## AIMP2 (Aminoacyl tRNA synthase complex-interacting multifunctional protein 2) in Cricetulus griseus

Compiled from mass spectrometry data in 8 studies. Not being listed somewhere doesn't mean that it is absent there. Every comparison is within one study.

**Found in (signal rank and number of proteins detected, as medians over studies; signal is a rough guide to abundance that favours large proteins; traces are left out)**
V79 cells; no. 410 of 2200 (1 study)
CHO-K1 cells; no. 510 of 3000 (5 studies, 350 to 890)
CHO cells; no. 560 of 1100 (1 study)
CHO-K1GS cells; no. 1700 of 4700 (1 study)

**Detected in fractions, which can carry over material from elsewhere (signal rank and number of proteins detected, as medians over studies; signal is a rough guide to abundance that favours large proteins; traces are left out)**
CHO cells, subcellular fractions pooled; no. 1200 of 4600 (1 study)